EPS15 Uncharacterized protein, Gallus gallus [A0A8V0ZYI9]

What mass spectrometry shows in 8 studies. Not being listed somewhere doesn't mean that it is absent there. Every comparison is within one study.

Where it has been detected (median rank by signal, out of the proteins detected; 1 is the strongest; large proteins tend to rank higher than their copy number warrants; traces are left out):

  bursa of Fabricius (Gallus gallus with Reticuloendotheliosis virus) [rank 280 of 5600 (1 study)]
  DT40 cells [rank 660 of 5100 (2 studies, 340 to 980)]
  liver [rank 1200 of 5300 (1 study)]
  brain [rank 1700 of 6300 (1 study)]
  midbrain [rank 1800 of 5800 (1 study)]
  embryonic fibroblasts [rank 1500 of 2300 (1 study)]
  chondrogenic micromass culture [rank 3900 of 5900 (1 study)]

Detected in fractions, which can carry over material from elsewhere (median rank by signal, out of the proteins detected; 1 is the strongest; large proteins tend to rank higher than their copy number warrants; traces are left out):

  DT40 cells, chromatin [rank 1600 of 5700 (1 study)]

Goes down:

  chondrogenic micromass cultures from chicken embryonic limb bud chondroprogenitor cells | day 15 vs day 1 of chondrogenic culture | 2.2× (n=3)
  chondrogenic micromass cultures from chicken embryonic limb bud chondroprogenitor cells | day 6 vs day 1 of chondrogenic culture | 2.5× (n=3)